# JEQ12_004667 (14-3-3 domain-containing protein) in Ovis aries

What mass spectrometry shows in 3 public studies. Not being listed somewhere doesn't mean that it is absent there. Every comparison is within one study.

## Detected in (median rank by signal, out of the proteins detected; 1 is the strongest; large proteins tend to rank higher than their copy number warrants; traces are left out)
- lymphatic muscle cells [rank 110 of 770 (1 study)]
- liver [rank 560 of 4800 (1 study)]

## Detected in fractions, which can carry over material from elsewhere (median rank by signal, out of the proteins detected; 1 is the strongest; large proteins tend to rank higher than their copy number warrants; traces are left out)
- amniotic epithelial cells, microvesicle-depleted culture medium [rank 380 of 2100 (1 study)]
- amniotic epithelial cells, culture medium [rank 550 of 2400 (1 study)]